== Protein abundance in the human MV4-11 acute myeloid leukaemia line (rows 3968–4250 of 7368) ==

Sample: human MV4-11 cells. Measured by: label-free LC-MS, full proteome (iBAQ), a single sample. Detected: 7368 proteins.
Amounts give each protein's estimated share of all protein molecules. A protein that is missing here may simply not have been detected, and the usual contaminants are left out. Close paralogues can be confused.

rank	gene	accession	name	abundance (ppm)
3968	CHCHD6	Q9BRQ6	MICOS complex subunit MIC25	13
3969	SPC25	Q9HBM1	Kinetochore protein Spc25	13
3970	FBXW9	Q5XUX1	F-box/WD repeat-containing protein 9	13
3971	MED15	Q96RN5	Mediator of RNA polymerase II transcription subunit 15	13
3972	ARMT1	Q9H993	Damage-control phosphatase ARMT1	13
3973	RREB1	Q92766	Ras-responsive element-binding protein 1	13
3974	PLCG1	P19174	1-phosphatidylinositol 4,5-bisphosphate phosphodiesterase gamma-1	13
3975	HECTD1	Q9ULT8	E3 ubiquitin-protein ligase HECTD1	13
3976	EXOSC7	Q15024	Exosome complex component RRP42	13
3977	PDSS2	Q86YH6	All trans-polyprenyl-diphosphate synthase PDSS2	13
3978	HECTD3	Q5T447	E3 ubiquitin-protein ligase HECTD3	13
3979	PTPRA	P18433	Receptor-type tyrosine-protein phosphatase alpha	13
3980	INF2	Q27J81	Inverted formin-2	13
3981	SYNE3	Q6ZMZ3	Nesprin-3	13
3982	TRMT11	Q7Z4G4	tRNA (guanine(10)-N(2))-methyltransferase TRMT11	13
3983	VWA8	A3KMH1	von Willebrand factor A domain-containing protein 8	13
3984	TRAPPC2L	Q9UL33	Trafficking protein particle complex subunit 2-like protein	13
3985	TOR1A	O14656	Torsin-1A	13
3986	LIMD1	Q9UGP4	LIM domain-containing protein 1	13
3987	KNTC1	P50748	Kinetochore-associated protein 1	13
3988	ADD3	Q9UEY8	Gamma-adducin	13
3989	VMP1	Q96GC9	Vacuole membrane protein 1	13
3990	ECD	O95905	Protein ecdysoneless homolog	13
3991	CBX4	O00257	E3 SUMO-protein ligase CBX4	13
3992	TP53BP1	Q12888	TP53-binding protein 1	13
3993	PNPLA2	Q96AD5	Patatin-like phospholipase domain-containing protein 2	13
3994	CHAF1A	Q13111	Chromatin assembly factor 1 subunit A	13
3995	MACO1	Q8N5G2	Macoilin	13
3996	CDC16	Q13042	Cell division cycle protein 16 homolog	13
3997	MTERF4	Q7Z6M4	Transcription termination factor 4, mitochondrial	13
3998	CSNK1E	P49674	Casein kinase I isoform epsilon	13
3999	RABGGTB	P53611	Geranylgeranyl transferase type-2 subunit beta	13
4000	PRPF38A	Q8NAV1	Pre-mRNA-splicing factor 38A	13
4001	PEA15	Q15121	Astrocytic phosphoprotein PEA-15	13
4002	DCAF13	Q9NV06	DDB1- and CUL4-associated factor 13	12
4003	TMEM68	Q96MH6	DGAT1/2-independent enzyme synthesizing storage lipids	12
4004	FAM120B	Q96EK7	Constitutive coactivator of peroxisome proliferator-activated receptor gamma	12
4005	RACGAP1	Q9H0H5	Rac GTPase-activating protein 1	12
4006	COIL	P38432	Coilin	12
4007	DOCK5	Q9H7D0	Dedicator of cytokinesis protein 5	12
4008	CSNK1D	P48730	Casein kinase I isoform delta	12
4009	CLIP1	P30622	CAP-Gly domain-containing linker protein 1	12
4010	NECTIN1	Q15223	Nectin-1	12
4011	LPP	Q93052	Lipoma-preferred partner	12
4012	MLX	Q9UH92	Max-like protein X	12
4013	TDP1	Q9NUW8	Tyrosyl-DNA phosphodiesterase 1	12
4014	YTHDF1	Q9BYJ9	YTH domain-containing family protein 1	12
4015	LXN	Q9BS40	Latexin	12
4016	WDR41	Q9HAD4	WD repeat-containing protein 41	12
4017	FIBP	O43427	Acidic fibroblast growth factor intracellular-binding protein	12
4018	MZB1	Q8WU39	Marginal zone B- and B1-cell-specific protein	12
4019	MRPL24	Q96A35	Large ribosomal subunit protein uL24m	12
4020	POLR2C	P19387	DNA-directed RNA polymerase II subunit RPB3	12
4021	MEN1	O00255	Menin	12
4022	RAB31	Q13636	Ras-related protein Rab-31	12
4023	HELLS	Q9NRZ9	Lymphoid-specific helicase	12
4024	KIF22	Q14807	Kinesin-like protein KIF22	12
4025	WDR13	Q9H1Z4	WD repeat-containing protein 13	12
4026	NOP53	Q9NZM5	Ribosome biogenesis protein NOP53	12
4027	DNAJC5	Q9H3Z4	DnaJ homolog subfamily C member 5	12
4028	MRPS6	P82932	Small ribosomal subunit protein bS6m	12
4029	CARD9	Q9H257	Caspase recruitment domain-containing protein 9	12
4030	PREPL	Q4J6C6	Prolyl endopeptidase-like	12
4031	STXBP1	P61764	Syntaxin-binding protein 1	12
4032	CDC34	P49427	Ubiquitin-conjugating enzyme E2 R1	12
4033	SPOUT1	Q5T280	28S rRNA (uridine-N(3))-methyltransferase	12
4034	YOD1	Q5VVQ6	Ubiquitin thioesterase OTU1	12
4035	AGPAT2	O15120	1-acyl-sn-glycerol-3-phosphate acyltransferase beta	12
4036	SIRT6	Q8N6T7	NAD-dependent protein deacylase sirtuin-6	12
4037	ELP4	Q96EB1	Elongator complex protein 4	12
4038	UHRF2	Q96PU4	E3 ubiquitin-protein ligase UHRF2	12
4039	ANAPC10	Q9UM13	Anaphase-promoting complex subunit 10	12
4040	RNF20	Q5VTR2	E3 ubiquitin-protein ligase BRE1A	12
4041	YTHDC2	Q9H6S0	3'-5' RNA helicase YTHDC2	12
4042	SAP130	Q9H0E3	Histone deacetylase complex subunit SAP130	12
4043	ATP6AP1	Q15904	V-type proton ATPase subunit S1	12
4044	ZNF24	P17028	Zinc finger protein 24	12
4045	SAFB	Q15424	Scaffold attachment factor B1	12
4046	TUBGCP4	Q9UGJ1	Gamma-tubulin complex component 4	12
4047	TNKS1BP1	Q9C0C2	182 kDa tankyrase-1-binding protein	12
4048	PALS2	Q9NZW5	Protein PALS2	12
4049	PSME4	Q14997	Proteasome activator complex subunit 4	12
4050	PPP1R3D	O95685	Protein phosphatase 1 regulatory subunit 3D	12
4051	OS9	Q13438	Protein OS-9	12
4052	GLE1	Q53GS7	mRNA export factor GLE1	12
4053	GAN	Q9H2C0	Gigaxonin	12
4054	MED27	Q6P2C8	Mediator of RNA polymerase II transcription subunit 27	12
4055	PIKFYVE	Q9Y2I7	1-phosphatidylinositol 3-phosphate 5-kinase	12
4056	CRADD	P78560	Death domain-containing protein CRADD	12
4057	GOLM2	Q6P4E1	Protein GOLM2	12
4058	ANKLE2	Q86XL3	Ankyrin repeat and LEM domain-containing protein 2	12
4059	MEAF6	Q9HAF1	Chromatin modification-related protein MEAF6	12
4060	VIPAS39	Q9H9C1	Spermatogenesis-defective protein 39 homolog	12
4061	USP11	P51784	Ubiquitin carboxyl-terminal hydrolase 11	12
4062	RFK	Q969G6	Riboflavin kinase	12
4063	LRRC41	Q15345	Leucine-rich repeat-containing protein 41	12
4064	ZWILCH	Q9H900	Protein zwilch homolog	12
4065	COG1	Q8WTW3	Conserved oligomeric Golgi complex subunit 1	12
4066	PLA2G4A	P47712	Cytosolic phospholipase A2	12
4067	TBP/TBPL2	P20226	TATA-box-binding protein	12
4068	PRXL2A	Q9BRX8	Peroxiredoxin-like 2A	12
4069	SNX8	Q9Y5X2	Sorting nexin-8	12
4070	NFYB	P25208	Nuclear transcription factor Y subunit beta	12
4071	NAF1	Q96HR8	H/ACA ribonucleoprotein complex non-core subunit NAF1	12
4072	NOPCHAP1	Q8N5I9	NOP protein chaperone 1	12
4073	TRIP10	Q15642	Cdc42-interacting protein 4	12
4074	SGPL1	O95470	Sphingosine-1-phosphate lyase 1	12
4075	DCAF1	Q9Y4B6	DDB1- and CUL4-associated factor 1	12
4076	WDR45B	Q5MNZ6	WD repeat domain phosphoinositide-interacting protein 3	12
4077	NLRX1	Q86UT6	NLR family member X1	12
4078	CSNK1G3	Q9Y6M4	Casein kinase I isoform gamma-3	12
4079	ZNHIT6	Q9NWK9	Box C/D snoRNA protein 1	12
4080	RABGEF1	Q9UJ41	Rab5 GDP/GTP exchange factor	12
4081	JMJD6	Q6NYC1	Bifunctional arginine demethylase and lysyl-hydroxylase JMJD6	12
4082	HMMR	O75330	Hyaluronan mediated motility receptor	12
4083	NCDN	Q9UBB6	Neurochondrin	12
4084	TRPV2	Q9Y5S1	Transient receptor potential cation channel subfamily V member 2	12
4085	ADIRF	Q15847	Adipogenesis regulatory factor	12
4086	NR2C2	P49116	Nuclear receptor subfamily 2 group C member 2	12
4087	RAD17	O75943	Cell cycle checkpoint protein RAD17	12
4088	SURF1	Q15526	Surfeit locus protein 1	12
4089	MAP2K7	O14733	Dual specificity mitogen-activated protein kinase kinase 7	12
4090	VPS72	Q15906	Vacuolar protein sorting-associated protein 72 homolog	12
4091	TRIM56	Q9BRZ2	E3 ubiquitin-protein ligase TRIM56	12
4092	ZNF574	Q6ZN55	Zinc finger protein 574	12
4093	MIA2	Q96PC5	Melanoma inhibitory activity protein 2	12
4094	PHF23	Q9BUL5	PHD finger protein 23	12
4095	CHEK1	O14757	Serine/threonine-protein kinase Chk1	12
4096	C2orf49	Q9BVC5	Ashwin	12
4097	SMYD3	Q9H7B4	Histone-lysine N-methyltransferase SMYD3	12
4098	TATDN3	Q17R31	Deoxyribonuclease TATDN3	12
4099	PMS2	P54278	Mismatch repair endonuclease PMS2	12
4100	TTC19	Q6DKK2	Tetratricopeptide repeat protein 19, mitochondrial	12
4101	TASOR	Q9UK61	Protein TASOR	12
4102	CCNH	P51946	Cyclin-H	12
4103	ZDHHC5	Q9C0B5	Palmitoyltransferase ZDHHC5	11
4104	TBC1D2B	Q9UPU7	TBC1 domain family member 2B	11
4105	MLF2	Q15773	Myeloid leukemia factor 2	11
4106	PRKAG1	P54619	5'-AMP-activated protein kinase subunit gamma-1	11
4107	WDFY4	Q6ZS81	WD repeat- and FYVE domain-containing protein 4	11
4108	DLG1	Q12959	Disks large homolog 1	11
4109	IKBIP	Q70UQ0	Inhibitor of nuclear factor kappa-B kinase-interacting protein	11
4110	CHAC2	Q8WUX2	Glutathione-specific gamma-glutamylcyclotransferase 2	11
4111	C17orf75	Q9HAS0	Protein Njmu-R1	11
4112	POLG	P54098	DNA polymerase subunit gamma-1	11
4113	TAF15	Q92804	TATA-binding protein-associated factor 2N	11
4114	COMMD3-BMI1	R4GMX3	Polycomb complex protein BMI-1	11
4115	ZC3H13	Q5T200	Zinc finger CCCH domain-containing protein 13	11
4116	PINX1	Q96BK5	PIN2/TERF1-interacting telomerase inhibitor 1	11
4117	GATB	O75879	Glutamyl-tRNA(Gln) amidotransferase subunit B, mitochondrial	11
4118	ITCH	Q96J02	E3 ubiquitin-protein ligase Itchy homolog	11
4119	SLC5A6	Q9Y289	Sodium-dependent multivitamin transporter	11
4120	RIOK2	Q9BVS4	Serine/threonine-protein kinase RIO2	11
4121	MED16	Q9Y2X0	Mediator of RNA polymerase II transcription subunit 16	11
4122	FMR1	Q06787	Fragile X messenger ribonucleoprotein 1	11
4123	TWF1	Q12792	Twinfilin-1	11
4124	MAP3K20	Q9NYL2	Mitogen-activated protein kinase kinase kinase 20	11
4125	MTMR12	Q9C0I1	Myotubularin-related protein 12	11
4126	ATG101	Q9BSB4	Autophagy-related protein 101	11
4127	DERPC	P0CG12	Decreased expression in renal and prostate cancer protein	11
4128	FHOD1	Q9Y613	FH1/FH2 domain-containing protein 1	11
4129	LUC7L	Q9NQ29	Putative RNA-binding protein Luc7-like 1	11
4130	POLE4	Q9NR33	DNA polymerase epsilon subunit 4	11
4131	NFKB2	Q00653	Nuclear factor NF-kappa-B p100 subunit	11
4132	LZIC	Q8WZA0	Protein LZIC	11
4133	FNDC3A	Q9Y2H6	Fibronectin type-III domain-containing protein 3A	11
4134	MTPAP	Q9NVV4	Poly(A) RNA polymerase, mitochondrial	11
4135	FOXJ3	Q9UPW0	Forkhead box protein J3	11
4136	TBC1D24	Q9ULP9	TBC1 domain family member 24	11
4137	FCHSD2	O94868	F-BAR and double SH3 domains protein 2	11
4138	BPGM	P07738	Bisphosphoglycerate mutase	11
4139	MFSD12	Q6NUT3	Major facilitator superfamily domain-containing protein 12	11
4140	TMEM120A	Q9BXJ8	Transmembrane protein 120A	11
4141	NRBP2	Q9NSY0	Nuclear receptor-binding protein 2	11
4142	PIGU	Q9H490	GPI-anchor transamidase component PIGU	11
4143	AFG2B	Q9BVQ7	ATPase family gene 2 protein homolog B	11
4144	INPP5B	P32019	Type II inositol 1,4,5-trisphosphate 5-phosphatase	11
4145	PPP1R12C	Q9BZL4	Protein phosphatase 1 regulatory subunit 12C	11
4146	MED10	Q9BTT4	Mediator of RNA polymerase II transcription subunit 10	11
4147	MPHOSPH10	O00566	U3 small nucleolar ribonucleoprotein protein MPP10	11
4148	HEATR1	Q9H583	HEAT repeat-containing protein 1	11
4149	LRRC25	Q8N386	Leucine-rich repeat-containing protein 25	11
4150	PIAS4	Q8N2W9	E3 SUMO-protein ligase PIAS4	11
4151	TCF12	Q99081	Transcription factor 12	11
4152	ALG3	Q92685	Dol-P-Man:Man(5)GlcNAc(2)-PP-Dol alpha-1,3-mannosyltransferase	11
4153	HMG20B	Q9P0W2	SWI/SNF-related matrix-associated actin-dependent regulator of chromatin subfamily E member 1-related	11
4154	GDPGP1	Q6ZNW5	GDP-D-glucose phosphorylase 1	11
4155	ULK3	Q6PHR2	Serine/threonine-protein kinase ULK3	11
4156	POLD4	Q9HCU8	DNA polymerase delta subunit 4	11
4157	ELOA	Q14241	Elongin-A	11
4158	TTI2	Q6NXR4	TELO2-interacting protein 2	11
4159	GPATCH8	Q9UKJ3	G patch domain-containing protein 8	11
4160	PFKM	P08237	ATP-dependent 6-phosphofructokinase, muscle type	11
4161	COMMD4	Q9H0A8	COMM domain-containing protein 4	11
4162	RCL1	Q9Y2P8	RNA 3'-terminal phosphate cyclase-like protein	11
4163	RIPK1	Q13546	Receptor-interacting serine/threonine-protein kinase 1	11
4164	TRIP11	Q15643	Thyroid receptor-interacting protein 11	11
4165	SARDH	Q9UL12	Sarcosine dehydrogenase, mitochondrial	11
4166	ARAP1	Q96P48	Arf-GAP with Rho-GAP domain, ANK repeat and PH domain-containing protein 1	11
4167	SRPK2	P78362	SRSF protein kinase 2	11
4168	RAB37	Q96AX2	Ras-related protein Rab-37	11
4169	NFU1	Q9UMS0	NFU1 iron-sulfur cluster scaffold homolog, mitochondrial	11
4170	ASAP1	Q9ULH1	Arf-GAP with SH3 domain, ANK repeat and PH domain-containing protein 1	11
4171	PIP4K2C	Q8TBX8	Phosphatidylinositol 5-phosphate 4-kinase type-2 gamma	11
4172	DGAT1	O75907	Diacylglycerol O-acyltransferase 1	11
4173	POLRMT	O00411	DNA-directed RNA polymerase, mitochondrial	11
4174	ATRIP	Q8WXE1	ATR-interacting protein	11
4175	USP36	Q9P275	Ubiquitin carboxyl-terminal hydrolase 36	11
4176	DENND4A	Q7Z401	C-myc promoter-binding protein	11
4177	DPAGT1	Q9H3H5	UDP-N-acetylglucosamine--dolichyl-phosphate N-acetylglucosaminephosphotransferase	11
4178	DENND1C	Q8IV53	DENN domain-containing protein 1C	11
4179	TTI1	O43156	TELO2-interacting protein 1 homolog	11
4180	TMEM41B	Q5BJD5	Transmembrane protein 41B	11
4181	NDUFAF5	Q5TEU4	Arginine-hydroxylase NDUFAF5, mitochondrial	11
4182	HTT	P42858	Huntingtin	11
4183	PTK2	Q05397	Focal adhesion kinase 1	11
4184	SHC1	P29353	SHC-transforming protein 1	11
4185	XAF1	Q6GPH4	XIAP-associated factor 1	11
4186	NSD3	Q9BZ95	Histone-lysine N-methyltransferase NSD3	11
4187	INSR	P06213	Insulin receptor	11
4188	TMED5	Q9Y3A6	Transmembrane emp24 domain-containing protein 5	11
4189	RAD51AP1	Q96B01	RAD51-associated protein 1	11
4190	LIN54	Q6MZP7	Protein lin-54 homolog	11
4191	IRF4	Q15306	Interferon regulatory factor 4	11
4192	SH3BP1	Q9Y3L3	SH3 domain-binding protein 1	11
4193	PEX19/DCAF8	P40855	Peroxisomal biogenesis factor 19	11
4194	KIF15	Q9NS87	Kinesin-like protein KIF15	11
4195	EMSY	Q7Z589	BRCA2-interacting transcriptional repressor EMSY	11
4196	CHTF18	Q8WVB6	Chromosome transmission fidelity protein 18 homolog	11
4197	KAT8	Q9H7Z6	Histone acetyltransferase KAT8	11
4198	TDRD3	Q9H7E2	Tudor domain-containing protein 3	11
4199	MON1B	Q7L1V2	Vacuolar fusion protein MON1 homolog B	11
4200	HNRNPH2	P55795	Heterogeneous nuclear ribonucleoprotein H2	11
4201	MED25	Q71SY5	Mediator of RNA polymerase II transcription subunit 25	11
4202	PAXBP1	Q9Y5B6	PAX3- and PAX7-binding protein 1	11
4203	MRPL30	Q8TCC3	Large ribosomal subunit protein uL30m	11
4204	SEPTIN8	Q92599	Septin-8	11
4205	PPFIA1	Q13136	Liprin-alpha-1	11
4206	MVK	Q03426	Mevalonate kinase	11
4207	CD151	P48509	CD151 antigen	11
4208	LRCH1	Q9Y2L9	Leucine-rich repeat and calponin homology domain-containing protein 1	11
4209	EOGT	Q5NDL2	EGF domain-specific O-linked N-acetylglucosamine transferase	11
4210	DDX31	Q9H8H2	ATP-dependent DNA helicase DDX31	11
4211	DHX33	Q9H6R0	ATP-dependent RNA helicase DHX33	11
4212	MIOS	Q9NXC5	GATOR2 complex protein MIOS	11
4213	E2F4	Q16254	Transcription factor E2F4	11
4214	RAD54L2	Q9Y4B4	Helicase ARIP4	11
4215	GBA1	P04062	Lysosomal acid glucosylceramidase	11
4216	ELOVL5	Q9NYP7	Very long chain fatty acid elongase 5	11
4217	XIAP	P98170	E3 ubiquitin-protein ligase XIAP	11
4218	DPH2	Q9BQC3	2-(3-amino-3-carboxypropyl)histidine synthase subunit 2	11
4219	WDR74	Q6RFH5	WD repeat-containing protein 74	11
4220	NDC80	O14777	Kinetochore protein NDC80 homolog	11
4221	UBE2C	O00762	Ubiquitin-conjugating enzyme E2 C	11
4222	DIS3L2	Q8IYB7	DIS3-like exonuclease 2	11
4223	SRC	P12931	Proto-oncogene tyrosine-protein kinase Src	11
4224	RSBN1L	Q6PCB5	Lysine-specific demethylase RSBN1L	11
4225	ZC3H7A	Q8IWR0	Zinc finger CCCH domain-containing protein 7A	11
4226	PHF8	Q9UPP1	Histone lysine demethylase PHF8	11
4227	RAB20	Q9NX57	Ras-related protein Rab-20	11
4228	FAM241A	Q8N8J7	Uncharacterized protein FAM241A	11
4229	BUD13	Q9BRD0	BUD13 homolog	11
4230	MZT1	Q08AG7	Mitotic-spindle organizing protein 1	11
4231	DHX8	Q14562	ATP-dependent RNA helicase DHX8	11
4232	VARS2	Q5ST30	Valine--tRNA ligase, mitochondrial	11
4233	GFM2	Q969S9	Ribosome-releasing factor 2, mitochondrial	11
4234	GGCX	P38435	Vitamin K-dependent gamma-carboxylase	11
4235	SLC27A1	Q6PCB7	Long-chain fatty acid transport protein 1	11
4236	CFD	P00746	Complement factor D	10
4237	DAXX	Q9UER7	Death domain-associated protein 6	10
4238	PRPF39	Q86UA1	Pre-mRNA-processing factor 39	10
4239	TAF5L	O75529	TAF5-like RNA polymerase II p300/CBP-associated factor-associated factor 65 kDa subunit 5L	10
4240	EHD4	Q9H223	EH domain-containing protein 4	10
4241	CDC45	O75419	Cell division control protein 45 homolog	10
4242	STRIP1	Q5VSL9	Striatin-interacting protein 1	10
4243	XPC	Q01831	DNA repair protein complementing XP-C cells	10
4244	TENT4B	Q8NDF8	Terminal nucleotidyltransferase 4B	10
4245	MAGED2	Q9UNF1	Melanoma-associated antigen D2	10
4246	VPS37B	Q9H9H4	Vacuolar protein sorting-associated protein 37B	10
4247	MAZ	P56270	Myc-associated zinc finger protein	10
4248	MED23	Q9ULK4	Mediator of RNA polymerase II transcription subunit 23	10
4249	CEP20	Q96NB1	Centrosomal protein 20	10
4250	DCAF11	Q8TEB1	DDB1- and CUL4-associated factor 11	10